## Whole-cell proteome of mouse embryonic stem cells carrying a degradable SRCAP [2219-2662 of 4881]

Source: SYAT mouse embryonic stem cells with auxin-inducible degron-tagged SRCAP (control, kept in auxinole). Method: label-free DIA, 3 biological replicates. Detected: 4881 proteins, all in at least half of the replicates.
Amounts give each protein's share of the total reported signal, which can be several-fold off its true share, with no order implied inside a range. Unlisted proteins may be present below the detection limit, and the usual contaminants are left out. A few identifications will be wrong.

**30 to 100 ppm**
Abcf3; Abcg2; Abhd11; Acads; Acbd3; Actr8; Adar; Adat3; Ado; Adprh; Aebp2; Aff4; Aftph; Agk; Ahdc1.
Akap1; Aldh4a1; Aldoc; Ankhd1; Ankle2; Ankrd11; Anxa4; Ap1s2; Ap3s1; Apoe; Apool; Arhgap12; Arhgap17; Arid5b; Arih1.
Armc1; Arpc1a; Asl; Atad3a; Atp5f1d; Atp6v0d1; Bckdhb; Bcl7c; Bicd2; Bpnt2; Brpf1; Btaf1; Bub1b; Bud13; C1d.
Ca2; Carm1; Carmil1; Ccdc137; Ccs; Cdc26; Cdca2; Cdca5; Cdk2; Cdk7; Cenpc; Cenpi; Cenpq; Cep120; Cep192.
Cep43; Chchd4; Chd7; Chd9; Chek2; Chmp1b2; Cit; Cks2; Clint1; Clpb; Cluh; Cmtr1; Cnn1; Commd10; Commd6.
Comtd1; Copg2; Cops7a; Cops7b; Cops8; Coro1b; Cpne1; Crebbp; Crtap; Cryz; Csnk1a1; Csnk2a2; Cstf2t; Ctcf; Ctsb.
Ctsl; Cul1; Cul3; Cwc27; Cyrib; Dap3; Dars2; Dbn1; Dcaf7; Dcaf8; Dck; Dcp1a; Dctd; Dctn3; Ddi2.
Degs1; Depdc7; Dhx33; Dmap1; Dnaaf5; Dnaja3; Dnajb11; Dnajc13; Dohh; Dpysl5; Dsg2; Dsp; Dst; Dtd1; Dynll1.
Efhd2; Ehd4; Eif2b1; Eif4enif1; Elp2; Elp4; Emc1; Emc7; Emd; Emg1; Eml4; Ensa; Ep300; Epb41l1; Eps15l1.
Ero1a; Espl1; Esrp1; Ethe1; Exosc2; Exosc3; F11r; Fam114a2; Fat1; Fbxo15; Fermt2; Fiz1; Fnbp1l; Fnta; Gak.
Gapvd1; Gdi1; Gfpt2; Gins2; Glg1; Gls; Gmeb2; Gmppb; Gorasp2; Gpatch4; Gpd1l; Grpel2; Grsf1; Gse1; Gtf2b.
Gtf2e1; Gtf3c3; Helb; Herc4; Hibch; Hint2; Hook2; Hsd17b4; Htatsf1; Htra2; Idh3g; Igf2bp2; Impa1; Impdh1; Incenp.
Ing5; Ints10; IntS13; Ints7; Irf2bp2; Irf2bpl; Irf3; Irs2; Iscu; Itga3; Jmjd1c; Kdm3b; Kdm5b; Kif18b; Kifc1.
Kras; Lamtor3; Lrrfip1; Lsm14a; Lss; Ltn1; Luzp1; Lyrm4; Maoa; Map3k4; Map4k4; Mapk8; Mcam; Mccc2; Mcm3ap.
Mcmbp; Me2; Mea1; Med10; Med17; Med19; Med20; Med24; Med27; Memo1; Mgmt; Mipep; Mnd1; Mrpl13; Mrpl3.
Mrpl37; Mrpl41; Mrpl43; Mrpl55; Mrps10; Mrps18b; Mrps28; Mtcl1; Mtx1; Mtx2; Mvp; Mycbp; Myo1b; N4bp1; N4bp2.
Naa40; Nabp2; Napg; Nav1; Naxe; Nbn; Ncaph; Ncbp2; Ndufa7; Ndufb9; Ndufs8; Nectin2; Nfrkb; Niban2; Nkap.
Nkrf; Nln; Nmd3; Nomo1; Npm3; Nsd2; Nsmce2; Nsmce3; Nt5c2; Nt5dc2; Nup160; Nup188; Nup210; Oard1; Opa1.
Orc3; Osbpl11; Osbpl1a; Otud4; Palm3; Pam16; Pard6b; Parg; Parn; Pck2; Pcmtd2; Pdcd6; Pde12; Pdxdc1; Pgm2.
Pgm3; Pisd; Pkp2; Plcb3; Pmm2; Pola2; Pold3; Pole4; Polr2f; Polr2g; Polr3b; Polr3e; Pou5f1; Ppil2; Ppil4.
Ppp1r9a; Ppp4c; Prcc; Prim2; Prpf39; Prrc2a; Prrc2b; Psmb7; Ptcd3; Ptk2; Ptrhd1; Pus10; Qser1; Rabgap1; Rabggtb.
Rbm15; Rbm33; Rbm7; Rbp1; Rcor1; Rdh11; Rfx1; Riox1; Rngtt; RO60; Romo1; Rpn2; Rpp25; Rps6ka3; RtcA.
Rwdd1; Sbno1; Scaf1; Scaf4; Scfd1; Sdf2; Sec16a; Septin1; Setx; Sf3b4; Sgf29; Sgo1; Sh3bgrl2; Shoc2; Shroom2.
Ska1; Ska3; Slc12a2; Slc25a11; Slc27a2; Smarca1; Smyd3; Smyd5; Snap23; Snap29; Snapin; Snf8; Snip1; Snx27; Spast.
Spryd4; Stam; Stau1; Stk4; Strn3; Sugp1; Tbc1d13; Tbl1x; Tbrg4; Tcf20; Tead1; Tead4; Tex14; Tfip11; Thoc3.
Thoc5; Thyn1; Tigar; Tm9sf3; Tmed9; Tmem209; Tmem263; Tnks1bp1; Tnpo2; Tnpo3; Tomm22; Tomm5; Top2b; Top3b; Tor1aip2.
Tsc22d1; Tsen34; Ttc23l; Ttf2; Uba5; Ubl4a; Ubl7; Ubxn4; Ubxn7; Uck2; Ufc1; Ufl1; Unc45a; Upf3b; Uqcc6.
Use1; Usf1; Usp47; Usp8; Vac14; Vps16; Vps4a; Vta1; Vwa5a; Washc1; Washc3; Wasl; Wbp4; Wdr4; Wnk1.
Wtap; Xpnpep3; Xpo7; Yeats4; Yju2; Ykt6; Zcchc10; Zfand1; Zfp292; Zfp617; Zfr; Zmynd8; Znf148; Znf318; Znf326.
Znf462; Znf518a; Znf518b; Znf598; Znf687; Znf710; Zng1; Znhit3; Zwilch.